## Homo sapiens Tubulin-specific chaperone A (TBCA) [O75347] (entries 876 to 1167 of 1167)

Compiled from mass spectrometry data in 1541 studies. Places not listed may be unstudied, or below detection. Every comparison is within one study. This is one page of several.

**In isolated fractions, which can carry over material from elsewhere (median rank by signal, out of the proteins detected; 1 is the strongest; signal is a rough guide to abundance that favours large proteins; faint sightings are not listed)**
- Capan-2 cells, culture medium	rank 75 of 560 (1 study)
- U937 cells, culture medium	rank 160 of 2100 (1 study)
- hippocampus, RIPA buffer extract	rank 240 of 4200 (1 study)
- colorectal cancer cell lines, culture medium	rank 240 of 4100 (1 study)
- MCF-7 cells, culture medium	rank 91 of 580 (1 study)
- retina, lysis buffer extract	rank 250 of 4400 (1 study)
- Huh7 cells, culture medium	rank 140 of 1400 (1 study)
- fetal cortex cerebroids, cellular CHAPS-soluble fraction	rank 200 of 2700 (1 study)
- apoptotic bodies, extracellular vesicles	rank 180 of 2200 (1 study)
- seminal plasma, extracellular vesicles	rank 190 of 2200 (1 study)
- HEK293 cells, soluble fraction	rank 260 of 4300 (1 study)
- lung cancer cell lines, culture medium	rank 260 of 4100 (1 study)
- pancreatic cells, culture medium	rank 79 of 370 (1 study)
- MDA-MB-231 cells, culture medium	rank 210 of 2500 (2 studies, 130 to 280)
- brain microvascular endothelial cells, culture medium	rank 170 of 1700 (1 study)
- pancreatic ductal adenocarcinoma cells, secretome	rank 230 of 3100 (1 study)
- iPSC-derived astrocytes, extracellular vesicles	rank 260 of 3600 (1 study)
- LS1034 cells, culture medium	rank 320 of 5700 (1 study)
- 3D bone model, culture medium	rank 210 of 2300 (1 study)
- BLaER1 cells, chromatin	rank 310 of 4800 (1 study)
- MEG-01 cells, secretome	rank 220 of 2300 (1 study)
- tumoroids, culture medium	rank 130 of 760 (1 study)
- adipose-derived mesenchymal stromal cells, culture medium	rank 280 of 3700 (2 studies, 250 to 320)
- naive pluripotent stem cells, chromatin	rank 350 of 5600 (1 study)
- bone marrow mesenchymal stromal cells, culture medium	rank 210 of 1900 (1 study)
- LoVo cells, culture medium	rank 230 of 2100 (1 study)
- iPSC-derived astrocytes, extracellular vesicles (Homo sapiens with JC polyomavirus)	rank 300 of 3600 (1 study)
- PANC-1 cells, culture medium	rank 240 of 2200 (2 studies, 130 to 350)
- myotubes, culture medium	rank 250 of 2500 (1 study)
- HT-29 cells, culture medium	rank 240 of 2200 (1 study)
- engineered vascular tissue, soluble extract	rank 460 of 8100 (1 study)
- dental pulp stem cells, culture medium	rank 250 of 2300 (1 study)
- Caco-2 cells, culture medium	rank 240 of 2100 (2 studies, 220 to 260)
- pancreatic cancer cell lines, culture medium	rank 290 of 2900 (2 studies, 250 to 320)
- HEK293F cells, cytoplasm	rank 410 of 5700 (1 study)
- neutrophils, cytosol	rank 220 of 1500 (1 study)
- iPSC-derived astrocytes, culture medium	rank 320 of 3100 (1 study)
- glioblastoma cells, culture medium	rank 280 of 2300 (2 studies, 270 to 280)
- stem cells from human exfoliated deciduous teeth, culture medium	rank 270 of 2100 (1 study)
- HEK293T cells, extracellular vesicles	rank 340 of 3400 (2 studies, 280 to 410)
- WI-26 fibroblasts, culture medium	rank 270 of 2000 (1 study)
- RKO cells, culture medium	rank 290 of 2200 (1 study)
- HUVEC, extracellular vesicles (Homo sapiens with Zika virus)	rank 160 of 660 (1 study)
- activated naive B cells, cytoplasm	rank 150 of 560 (1 study)
- neutrophils, neutrophil extracellular traps	rank 160 of 640 (1 study)
- HS-5 cells, culture medium	rank 290 of 1900 (1 study)
- brain, total lysate	rank 220 of 1100 (1 study)
- HepaRG cells, culture medium	rank 170 of 640 (1 study)
- HaCaT cells, culture medium	rank 210 of 980 (2 studies, 190 to 230)
- THP-1 macrophages, culture medium	rank 220 of 1100 (2 studies)
- HEK293 cells, nucleoplasm	rank 410 of 3700 (2 studies, 350 to 470)
- ASC52telo cells, extracellular vesicles	rank 410 of 3700 (1 study)
- Jurkat cells, extracellular vesicles	rank 460 of 4600 (1 study)
- COLO 205 cells, culture medium	rank 320 of 2200 (1 study)
- fibroblasts, culture medium	rank 300 of 1700 (1 study)
- frontal cortex, sarkosyl-insoluble fraction	rank 190 of 720 (1 study)
- bone marrow mesenchymal stem cells, culture medium	rank 220 of 870 (1 study)
- pancreatic cancer cells, culture medium	rank 270 of 1300 (1 study)
- KG-1a cells, SMA-resistant membranes	rank 380 of 2700 (1 study)
- cancer-associated fibroblasts, culture medium	rank 480 of 4100 (1 study)
- KM12L4a cells, culture medium	rank 390 of 2700 (1 study)
- primary hepatocytes, culture medium	rank 230 of 870 (1 study)
- HBEC34-KT cells, culture medium	rank 290 of 1400 (1 study)
- HD-MB03 cells, nucleus	rank 370 of 2200 (1 study)
- pancreatic stellate cells, culture medium	rank 370 of 2100 (1 study)
- BEAS-2B cells, cytoplasm	rank 500 of 3800 (1 study)
- HCT116 cells, culture medium	rank 400 of 2400 (2 studies, 360 to 440)
- C-33 A cells, cytoplasm	rank 390 of 2300 (1 study)
- LAPC-4 cells, extracellular vesicles	rank 620 of 5600 (1 study)
- keratinocytes, culture medium	rank 340 of 1600 (1 study)
- fibroblasts, cytosol (Homo sapiens with Murine respirovirus)	rank 660 of 5900 (1 study)
- HEK293T cells, mitochondria	rank 450 of 2800 (1 study)
- neuroblastoma xenograft, plasma membrane	rank 560 of 4300 (1 study)
- IMR-5 cells, plasma membrane	rank 580 of 4500 (1 study)
- glioma cells, extracellular vesicles	rank 270 of 980 (1 study)
- MDA-MB-231 cells, extracellular vesicles	rank 390 of 1900 (2 studies, 310 to 470)
- fibroblasts, cytosol	rank 690 of 6100 (1 study)
- H522 cells, culture medium	rank 320 of 1300 (1 study)
- IMR-90 cells, soluble fraction	rank 760 of 7100 (1 study)
- cancer-associated myofibroblasts, culture medium	rank 290 of 1000 (1 study)
- LN-308 cells, culture medium	rank 300 of 1100 (1 study)
- OE21 cells, culture medium	rank 320 of 1200 (1 study)
- H1703 cells, culture medium	rank 310 of 1100 (1 study)
- HCT116 cells, cytoplasm	rank 550 of 3200 (1 study)
- retina, RIPA buffer extract	rank 650 of 4600 (1 study)
- SUIT-2 cells, culture medium	rank 430 of 1900 (1 study)
- blood plasma, depleted of abundant proteins	rank 470 of 2200 (1 study)
- THP-1 cells, culture medium	rank 450 of 2000 (1 study)
- SU-DHL-5 cells, chromatin	rank 600 of 3400 (1 study)
- HEK293 cells, mitochondria	rank 740 of 5200 (4 studies, 210 to 1600)
- HPDE cells, culture medium	rank 470 of 2000 (1 study)
- SH-SY5Y cells, plasma membrane	rank 720 of 4600 (1 study)
- pancreatic cancer stem cells, culture medium	rank 400 of 1400 (1 study)
- AGS cells, extracellular vesicles	rank 420 of 1400 (1 study)
- MCF10A cells, extracellular vesicles	rank 500 of 2100 (1 study)
- iPSC-derived cardiomyocytes, culture medium	rank 440 of 1500 (1 study)
- K562 cells, mitochondria insoluble fraction	rank 590 of 2700 (1 study)
- foreskin fibroblasts, cytoplasm	rank 880 of 5900 (1 study)
- HNSCC cell lines, culture medium	rank 650 of 3000 (1 study)
- Man-13 embryonic stem cells, culture medium	rank 590 of 2300 (1 study)
- BxPC-3 cells, culture medium	rank 630 of 2600 (1 study)
- NBL-S cells, plasma membrane	rank 860 of 4800 (1 study)
- mesenchymal stromal cells, extracellular vesicles	rank 580 of 2200 (1 study)
- HT-29 cells, extracellular vesicles	rank 610 of 2300 (1 study)
- colorectal cancer organoids, culture medium	rank 770 of 3700 (1 study)
- platelets, secretome	rank 550 of 1900 (1 study)
- liver, RIPA-soluble fraction	rank 610 of 2200 (1 study)
- NGP cells, plasma membrane	rank 960 of 5500 (1 study)
- SK-N-BE(2)-C cells, plasma membrane	rank 910 of 4900 (1 study)
- NLF cells, plasma membrane	rank 870 of 4300 (1 study)
- HUVEC, culture medium	rank 750 of 3100 (1 study)
- appendix, lysosome-enriched fraction	rank 630 of 2100 (1 study)
- trophectoderm stem cells, extracellular vesicles	rank 660 of 2300 (1 study)
- nasal epithelial cells, mucus	rank 880 of 4000 (1 study)
- HCT116 cells, nucleus	rank 830 of 3500 (1 study)
- spinal cord, synaptoneurosomes	rank 1100 of 5500 (1 study)
- angular gyrus, sarkosyl-insoluble fraction	rank 920 of 4000 (1 study)
- kidney organoids, cellular fraction	rank 960 of 4100 (1 study)
- Expi293F cells, extracellular vesicles	rank 810 of 2900 (1 study)
- K562 cells, NP-40-soluble fraction	rank 1200 of 5400 (1 study)
- amniotic fluid, extracellular vesicles	rank 930 of 3400 (1 study)
- white matter, extracellular vesicles	rank 960 of 3500 (1 study)
- K562 cells, lysosomes	rank 1000 of 3700 (1 study)
- HCT116 cells, membranes	rank 1100 of 3800 (1 study)
- bronchial epithelial cells, mucus	rank 1100 of 4000 (1 study)
- 16HBE14o- cells, microvesicles (Homo sapiens with Mycobacteroides abscessus)	rank 1200 of 4500 (1 study)
- vascular smooth muscle cells, extracellular vesicles	rank 1100 of 3900 (1 study)
- cerebral cortex, synaptoneurosomes	rank 1400 of 5400 (1 study)
- Huh7 cells, cytoplasm	rank 1700 of 5700 (1 study)

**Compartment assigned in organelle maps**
- cytosol	U2OS cells, Flp-In 293 cells, HEK293 cells, SGBS adipocytes, SGBS preadipocytes, THP-1 cells, HaCaT cells, CFBE41o- cells, A549 cells
- cytoplasm	MRC-5 cells, fibroblasts, HCT116 cells

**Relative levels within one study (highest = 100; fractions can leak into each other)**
- haematopoietic and lymphoid cancer cell lines 100, skin cancer cell lines 53, soft tissue cancer cell lines 53, autonomic ganglia cancer cell lines 49, down to biliary tract cancer cell lines 15
- induced pluripotent stem cells 100, embryoid bodies 67, foreskin fibroblasts 49
- induced pluripotent stem cells 100, HT-29 cells 66, RKO cells 54
- UT-7 cells 100, KG-1a cells 96, OCI-AML5 cells 93, PL-21 cells 92, down to HL-60 cells 23
- SH-4 cells 100, SK-MEL-1 cells 85, G-361 cells 67, A375 cells 59, down to RPMI-7951 cells 28
- TT cells 100, COR-L24 cells 26, SU.86.86 cells 14, KYSE-270 cells 7
- MIA PaCa-2 cells 100, PL45 cells 81, AsPC-1 cells 56, Hs 766T cells 43
- embryonic stem cells 100, 2102Ep cells 81, foreskin fibroblasts 46
- HEK293T cells 100, HCT116 cells 87, RPE1 cells 59, U2OS cells 50
- HLE cells 100, SNU-182 cells 92, SNU-387 cells 68, Huh7 cells 59, down to HepG2 cells 34
- BLM cells 100, Jurkat cells 95, MCF7 cells 90, K562 cells 76, down to NCI-H1975 cells 40
- MIA PaCa-2 cells 100, PANC-1 cells 73, Panc 10.05 cells 63, SW1990 cells 41, down to AsPC-1 cells 18
- HLE cells 100, SNU-182 cells 92, SNU-387 cells 67, Huh7 cells 59, down to HepG2 cells 34
- A2780 cells 100, ES-2 cells 97, SK-OV-3 cells 93, JHOC-5 cells 82, down to KURAMOCHI cells 50
- red blood cells 100, reticulocytes 54, bone marrow reticulocytes 28
- fractions of neural stem cells: whole 100, cytosol 93, nucleus 24
- K562 cells 100, NOMO-1 cells 98, MOLM-16 cells 49
- fractions of HEK293T cells: whole 100, microsomes 81, REEP5-positive ER membrane vesicles 57
- fractions of MDA-MB-231 cells: large extracellular vesicles 100, motile vesicles 68, blebbisomes 60, small extracellular vesicles 29

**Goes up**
- adrenal gland tissue from children; adrenocortical tumour vs normal adrenal tissue: 1.5x (n=32)
- primary human brain astrocytes cultured from healthy cortical tissue; SARS-CoV-2 infection vs mock: 1.4x (n=3)
- primary B cells isolated from human peripheral blood and cultured; EBV infection (2 days) vs uninfected: 1.3x (n=3)
- primary B cells isolated from human peripheral blood and cultured; EBV infection (4 days) vs uninfected: 1.4x (n=3)
- blood plasma fractions of elderly patients after depletion of abundant proteins; activated platelet-rich plasma vs platelet-poor plasma: 3.3x (n=32)
- high-abundance-protein-depleted serum from adult humans; COVID-19 patients vs healthy controls: 1.4x (n=7)
- surgically resected breast tissue from patients with triple-negative breast cancer; triple-negative breast tumor vs matched adjacent non-tumor tissue: 1.7x (n=9)
- human BT-549 breast cancer cells vs human MCF-10A breast epithelial cells; BT-549 triple-negative breast cancer cells vs non-tumorigenic MCF-10A cells: 1.8x (n=9)
- human Calu-3 cells; SARS-CoV-2 infection (24 h) vs mock: 2x (n=3)
- engineered cardiac microtissues from human embryonic stem cell-derived cardiomyocytes and fibroblasts; hESC-macrophage engraftment vs no macrophages, day 3: 1.6x (n=7)
- human cerebral organoids derived from stem cells; day 43 vs day 0 of differentiation: 1.6x (n=4)
- human cerebral organoids derived from stem cells; day 70 vs day 0 of differentiation: 2x (n=4)
- human cerebral organoids derived from stem cells; day 120 vs day 0 of differentiation: 1.8x (n=4)
- cerebrospinal fluid from human patients; subarachnoid hemorrhage vs control: 1.7x (n=4)
- esophageal biopsies from humans; Barrett's esophagus vs normal esophagus: 3.6x (n=5)
- patient-derived GNS166 glioma stem cells cultured as adherent neural stem cell cultures; 5 µM FRB44 vs untreated: 1.8x (n=4)
- human HT-29 colorectal adenocarcinoma cells; 25 µM mitragynine (24 h) vs DMSO vehicle: 1.6x (n=5)
- human NGN3-inducible iPSC-derived neurons (NGN3m line) differentiated in culture; day 1 vs day 0 of doxycycline-induced NGN3 differentiation: 1.8x (n=3)
- human NGN3-inducible iPSC-derived neurons (NGN3m line) differentiated in culture; day 3 vs day 0 of doxycycline-induced NGN3 differentiation: 2.1x (n=3)
- human Ff-I01 iPSCs differentiated into hepatocyte-like cells in 2D culture; day 4 of differentiation vs day 0 iPSCs: 2.8x (n=2)
- human Ff-I01 iPSCs differentiated into hepatocyte-like cells in 2D culture; day 13 of differentiation vs day 0 iPSCs: 1.4x (n=3)
- human Ff-I01 iPSCs differentiated into hepatocyte-like cells in 2D culture; day 21 of differentiation vs day 0 iPSCs: 2x (n=3)
- lysosomes isolated by Lyso-IP from human K562 CRISPRi cells (total lysosomal extract); ATP6V1E1 knockdown vs non-targeting control: 1.6x (n=3)
- human K562 chronic myeloid leukemia cells and their imatinib-resistant derivative ImR; imatinib-resistant ImR vs parental K562, both drug-free: 1.4x (n=4)
- RNA-crosslinked protein interphase (OOPS) from human KU812 cells; RUNX1 depletion vs control: 1.4x (n=3)
- liver tissue of hepatocellular carcinoma patients; hepatocellular carcinoma tumor vs matched adjacent non-tumor tissue: 1.5x (n=8)
- human MD55A3 melanoma cells; IFNγ (250 U/ml, 48 h) vs untreated: 1.9x (n=2)
- human MDA-MB-231 breast cancer cells vs human MCF-10A breast epithelial cells; MDA-MB-231 triple-negative breast cancer cells vs non-tumorigenic MCF-10A cells: 1.8x (n=9)
- WHO grade I meningioma tumour tissue from patients; formalin-fixed paraffin-embedded vs fresh frozen preservation: 3.4x (n=8)
- human MO3.13 oligodendroglial cell line; PMA (96 h) vs untreated: 1.8x (n=3)
- primary human myotubes differentiated in culture from skeletal muscle myoblasts in serum-free medium; IGF1 supplementation vs none, day 5 of differentiation: 1.7x (n=4)
- primary human myotubes differentiated in culture from skeletal muscle myoblasts in serum-free medium; IGF1 supplementation vs none, day 9 of differentiation: 1.5x (n=4)
- iPSC-derived neural stem cells from human donors; 3D neurosphere culture vs 2D monolayer culture: 1.5x (n=5)
- human PANC-1 pancreatic cancer cells; RMC-7977 (168 h) vs DMSO: 1.6x (n=3)
- formalin-fixed paraffin-embedded pancreas tissue from people; acinar cell carcinoma vs normal: 1.8x (n=9)
- formalin-fixed paraffin-embedded pancreas tissue from people; pancreatoblastoma vs normal: 2.4x (n=9)
- prostate tissue from men after radical prostatectomy; prostate cancer (all five grades pooled) vs benign prostatic hyperplasia: 1.8x (n=5)
- human erythrocytes isolated from peripheral blood vs human circulating reticulocytes isolated from peripheral blood; erythrocytes vs circulating reticulocytes: 1.8x (n=4)
- in vitro differentiated human SGBS adipocytes; 10 µM TBBPS vs DMSO (4 days): 2.4x (n=4)
- in vitro differentiated human SGBS adipocytes; 10 µM TCBPS vs DMSO (8 days): 1.5x (n=4)
- formalin-fixed paraffin-embedded soft tissue sarcoma tumours from patients; leiomyosarcoma vs undifferentiated pleomorphic sarcoma: 1.8x (n=10)
- postoperative abdominal drain fluid from patients after pancreatic surgery; postoperative leakage vs no leakage, day 1 after surgery: 2.1x (n=14)
- postoperative abdominal drain fluid from patients after pancreatic surgery; postoperative leakage vs no leakage, day 3 after surgery: 2x (n=14)
- culture supernatant of human THP-1 cells; TNF plus cycloheximide (24 h) vs before treatment: 2x (n=4)
- tissue-engineered human veins; reconditioning with whole blood vs decellularized: 3.1x (n=15)

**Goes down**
- human ASC/TERT1 adipose-derived mesenchymal stem cells carrying an empty vector; osteogenic induction for 14 days vs growth medium (day 0), mock control cells: 1.7x (n=3)
- human bone marrow-derived mesenchymal stromal cells expanded in culture; adipogenic differentiation (14 days) vs undifferentiated: 2.9x (n=5)
- human bone marrow reticulocytes vs human circulating reticulocytes isolated from peripheral blood; bone marrow (immature) reticulocytes vs circulating reticulocytes: 2x (n=4)
- 10-week cortical organoids differentiated from human induced pluripotent stem cells vs human induced pluripotent stem cells (UCLiOO017-A-1 line); cortical organoids (BrainPhys medium) vs undifferentiated iPSCs: 3.2x (n=3)
- cultured human cells; STM METTL3 inhibitor vs DMSO: 1.3x (n=4)
- human neocortex-derived neuroepithelial stem cell cultures; 30 days of differentiation vs undifferentiated stem cells: 4.4x (n=3)
- human neocortex-derived neuroepithelial stem cell cultures; 60 days of differentiation vs undifferentiated stem cells: 8.3x (n=3)
- human neocortex-derived neuroepithelial stem cell cultures; 90 days of differentiation vs undifferentiated stem cells: 5.3x (n=3)
- embryoid bodies differentiated from human hi12 iPSCs vs human hi12 induced pluripotent stem cells; embryoid bodies vs iPSCs: 1.5x (n=3)
- microdissected parenchymal regions of pancreas from pancreatic ductal adenocarcinoma patients; neoplastic parenchyma vs histologically healthy acinar parenchyma: 1.7x (n=9)
- culture medium of human HaCaT keratinocytes; V8 protease (24 h) vs vehicle control: 2.9x (n=5)
- human HEK293 Flp-In T-REx cells; ATP5MG-tFT expression vs no fusion protein: 1.8x (n=4)
- human HEK293 wild-type cells; hypoxia (1% O2, 1 week) vs normoxia (21% O2): 1.6x (n=3)
- human HEK293T cells; cPDS vs untreated: 1.6x (n=5)
- human HEK293T cells; MG132 vs DMSO in cysteine-free medium: 1.7x (n=4)
- hepatic progenitor cells (day 9 of differentiation) derived from human embryonic stem cells; HNF4A DNA-binding domain deletion vs wild type, at day 9: 2.4x (n=4)
- hepatic progenitor cells (day 9 of differentiation) derived from human embryonic stem cells; HNF4A SUMO consensus motif mutant (K365R, D367A) vs wild type, at day 9: 2.1x (n=4)
- 3D spheroids of primary human hepatocytes; serum-free substitute vs fetal bovine serum at seeding, 3 weeks culture: 1.7x (n=4)
- human HFFF-TERT fibroblasts; MG132 (from 2 h after infection) vs no MG132, in vaccinia virus infection at 12 h: 1.4x (n=3)
- human HT-1080 fibrosarcoma cells; miR-940 overexpression vs control pre-miR transfection: 1.8x (n=4)
- human Huh7 hepatoma cells; MERS-CoV infection (24 h) vs mock: 1.3x (n=3)
- human hiPSC-derived Ngn2-induced neurons vs human hiPSCs; Ngn2-induced neurons (18 days) vs hiPSCs: 1.7x (n=2)
- H9 human embryonic stem cells differentiating into induced neurons by NGN2 induction; day 1 vs day 0 of neuronal differentiation: 1.3x (n=2)
- H9 human embryonic stem cells differentiating into induced neurons by NGN2 induction; day 2 vs day 0 of neuronal differentiation: 1.4x (n=2)
- H9 human embryonic stem cells differentiating into induced neurons by NGN2 induction; day 4 vs day 0 of neuronal differentiation: 1.5x (n=2)
- H9 human embryonic stem cells differentiating into induced neurons by NGN2 induction; day 6 vs day 0 of neuronal differentiation: 1.4x (n=2)
- day-12 induced neurons derived from human H9 embryonic stem cells; ATG12 knockout vs wild type: 1.5x (n=3)
- human iPSC-derived cardiomyocytes; day 60 vs day 5 of maturation, cTnC D65A mutant: 2.4x (n=3)
- human induced pluripotent stem cells differentiated into keratinocytes in culture; passage 0 vs day 17 of differentiation: 1.9x (n=5)
- human NGN3-inducible iPSC-derived neurons (NGN3m line) differentiated in culture; day 5 vs day 3 of doxycycline-induced NGN3 differentiation: 2.6x (n=3)
- human iPSC-derived (KOLF2.1J) neurons differentiated for 21 days; HSV-1 (MOI 1, 5 days) vs mock infection: 2.2x (n=3)
- human K562 cells stably transduced with a lentiviral vector; LIN28A overexpression vs empty vector: 1.5x (n=3)
- immortalized human KM155C25 skeletal muscle satellite cells; differentiation day 3 (72 h) vs proliferating myoblasts (day -1): 1.7x (n=3)
- immortalized human KM155C25 skeletal muscle satellite cells; differentiation day 4 (96 h) vs proliferating myoblasts (day -1): 2x (n=3)
- RIPA-soluble protein fraction of human liver tissue; severe alcohol-related hepatitis vs healthy liver: 3.1x (n=11)
- RIPA-soluble protein fraction of human liver tissue; severe alcohol-related hepatitis vs alcohol-related cirrhosis: 2.7x (n=12)
- human MCF7 breast cancer cells; co-culture with MDA-MB-231 cells (24 h, Transwell) vs culture alone: 1.3x (n=3)
- human MCF-7 breast cancer cells FACS-sorted from 3D spheroids; co-culture with neural progenitor cells vs spheroids alone: 1.8x (n=4)
- human MCF7 breast cancer cells; long-term estrogen-deprived (LTED) cells in their own estrogen-free medium vs parental cells in normal medium: 1.7x (n=3)
- human MCF7 breast cancer cells; long-term estrogen deprivation vs parental regular medium: 1.8x (n=3)
- single human MDA cells; fixed for 24 h (1) vs fresh: 1.6x (n=19)
- human MIA PaCa-2 pancreatic cancer cells; JPH203 vs untreated: 1.3x (n=3)
- primary human monocyte-derived macrophages differentiated in vitro from blood CD14+ monocytes; M2c (M-CSF, then IL-10) vs M1 (GM-CSF, then LPS and IFN-γ): 2.3x (n=4)
- 3D neural stem cell spheroids derived from human SBAD2 iPSCs by neural induction vs human SBAD2 induced pluripotent stem cells; day 21 neural stem cells vs day 0 iPSCs: 1.6x (n=5)
- human PANC-1 pancreatic cancer cells; PRLX-93936 (500 nM, 10 h) vs DMSO: 1.5x (n=3)
- human PaTu-8902 pancreatic cancer cells; 5 uM brequinar (24 h) vs DMSO: 1.6x (n=3)
- human PaTu-8902 pancreatic cancer cells; 500 nM brequinar (7 days) vs DMSO: 2.1x (n=3)
- human PaTu-8902 pancreatic cancer cells; 5 uM brequinar (7 days) vs DMSO: 3.2x (n=3)
- human PC3 prostate cancer cells vs human RWPE-1 benign prostate epithelial cells; PC3 prostate cancer cells vs benign RWPE-1 cells, both in MEM: 1.9x (n=3)
- human ReNcell neural stem cells differentiated into neurons; day 8 vs day 0 of neuronal induction, 3D culture: 1.5x (n=2)
- human ReNcell neural stem cells differentiated into neurons; day 18 vs day 0 of neuronal induction, 3D culture: 2.1x (n=2)
- human RKO colon carcinoma cells; vemurafenib-resistant vs vemurafenib-sensitive parental cells: 1.6x (n=7)
- human SH-SY5Y neuroblastoma cells; retinoic acid in 10% FBS for 6 days vs undifferentiated: 1.7x (n=3)
- full-thickness skin biopsies from leg wounds of healthy older adults; 2 days after wounding vs 1 day after wounding: 1.3x (n=14)
- skin tape strips from adults with moderate-to-severe atopic dermatitis, abrocitinib arm; abrocitinib 4 weeks vs before treatment, lesional skin: 2.2x (n=11)
- PMA-differentiated human THP-1 macrophages vs human THP-1 cells; PMA-differentiated M0 macrophages vs undifferentiated THP-1 monocytes: 2x (n=3)
- culture supernatant of human U937 cells; TNF plus Smac mimetic plus IDN-6556 (3 h) vs untreated: 3x (n=4)
- human WERI-RB1 retinoblastoma cells; etoposide-resistant WERI-ETOR vs parental WERI-RB1: 1.5x (n=5)

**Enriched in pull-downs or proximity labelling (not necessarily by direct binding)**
- anti-FLAG pull-downs from human 293 cells transfected with FLAG-AK2 vs anti-FLAG pull-downs from human 293 cells transfected with empty vector; FLAG-AK2 pull-down vs empty vector pull-down, both SDA crosslinked in cells: 2.5x (n=3)
- Strep-Tactin pull-downs from human HEK293 Flp-In T-REx cells stably expressing Strep-HA tagged bait proteins; PP1alpha pull-down vs GFP alone: 2.6x (n=3)
- streptavidin pull-downs of biotinylated proteins from human HEK293 cells; APEX2-CFTR WT pull-down vs non-transfected cells: quantified only in APEX2-CFTR WT (n=3)
- streptavidin pull-downs from human HEK293 cells; EHMT2-BirA*Flag pull-down vs BirA*Flag alone: quantified only in EHMT2 BioID (n=3)
- streptavidin pull-downs of probe-labelled HEK293 cell lysate; alkyne probe ABP865 pull-down vs DMSO: 3.3x (n=3)

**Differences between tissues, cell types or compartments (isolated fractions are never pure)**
- Homo sapiens; embryonal carcinoma cells vs foreskin fibroblasts: 1.9x higher (n=3)
- extracellular vesicles isolated by density gradient from postmortem brain tissue of individuals with Alzheimer's disease; density fraction 4 (endo-lysosomal-enriched EVs) vs fraction 1 (plasma membrane-enriched EVs): 1.7x lower (n=8)
- Homo sapiens culture medium; CAF secretome vs colorectal cancer cell secretome: 1.4x lower (n=9)
- Homo sapiens CD4+ T cells; nucleus vs cytosol, resting cells: 4.6x lower (n=3)
- Homo sapiens CD4+ T cells; membrane/organelle fraction vs cytosol, resting cells: 3x lower (n=3)
- Homo sapiens cultured cells; nucleus vs cytoplasm in mock-infected cells: 8.9x lower (n=4)
- Homo sapiens; embryonic stem cells vs foreskin fibroblasts: 2x higher (n=3)
- Homo sapiens; fibroblasts vs embryonic stem cells: 4.6x lower (n=3)
- laser-capture microdissected formalin-fixed lung tissue from humans; fibroblastic foci vs IPF alveoli: 1.8x higher (n=12)
- Homo sapiens; fibroblasts vs iPSCs: 2x lower (n=3)
- Homo sapiens; foreskin fibroblasts vs H9 embryonic stem cells: 1.7x lower (n=3)
- Homo sapiens; foreskin fibroblasts vs HS980 embryonic stem cells: 1.4x lower (n=3)
- Homo sapiens HEK293F cells; nuclear fraction vs cytoplasmic fraction: 7.1x lower (n=4)
- human HEK293T cells expressing cleavable epitope-tagged REEP5; microsomes vs cell lysate: 1.3x lower (n=3)
- Homo sapiens; HT-29 cells vs iPSCs: 1.5x lower (n=3)
- Homo sapiens; Huh-7 Lunet hepatoma cells vs HEK293 cells: 1.7x lower (n=4)
- Homo sapiens; KURAMOCHI vs NIHOVCAR3 cells: 1.6x lower (n=6)
- extracellular vesicles from human MDA-MB-231 breast cancer cells; MoVes vs small EVs: 2.3x higher (n=3)
- human neural stem cells; nucleus vs whole cell input: 3.6x lower (n=4)
- human neural stem cells; nucleus vs cytosol: 3.6x lower (n=4)
- Homo sapiens; PC3 vs 22RV1 cells, both vehicle controls in full medium: 4.8x lower (n=2)
- Homo sapiens; RKO cells vs iPSCs: 1.8x lower (n=3)
- Homo sapiens; SCC-25 cells vs HSC-6 cells: 1.5x lower (n=3)
- human SW480 colorectal cancer cells; small membrane-bound remnants vs cell lysate: 2.8x lower (n=3)
- human SW620 colorectal cancer cells; small extracellular vesicles vs cell lysate: 3.4x lower (n=3)
- human SW620 colorectal cancer cells; large extracellular vesicles vs cell lysate: 2.4x lower (n=3)
- human SW620 colorectal cancer cells; small membrane-bound remnants vs cell lysate: 2.7x lower (n=3)

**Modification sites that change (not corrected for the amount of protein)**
- K23 acetylation (O75347): human JJN3 multiple myeloma cells; KANSL2 knockout vs wild type: 1.4x higher (n=4)
- K28 acetylation (O75347): human HAP1 cells; HDAC3 knockout with catalytically inactive HDAC3 vs wild type: 1.4x lower (n=3)
- K36 acetylation (O75347): human HAP1 cells; HDAC3 knockout with catalytically inactive HDAC3 vs wild type: 1.4x lower (n=3)
- K51 acetylation (O75347): human HAP1 cells; HDAC3 knockout with catalytically inactive HDAC3 vs wild type: 1.5x lower (n=3)
- K86 acetylation (O75347): human HAP1 cells; HDAC3 knockout with catalytically inactive HDAC3 vs wild type: 1.7x lower (n=3)
- Y48 phosphorylation (O75347): human SW620 colorectal carcinoma cells; regorafenib, selumetinib, vemurafenib and GDC-0994 combination vs vehicle: 1.7x higher (n=2)
- Y94 phosphorylation (O75347): human SW620 colorectal carcinoma cells; regorafenib, selumetinib, vemurafenib and GDC-0994 combination vs vehicle: 2.1x higher (n=2)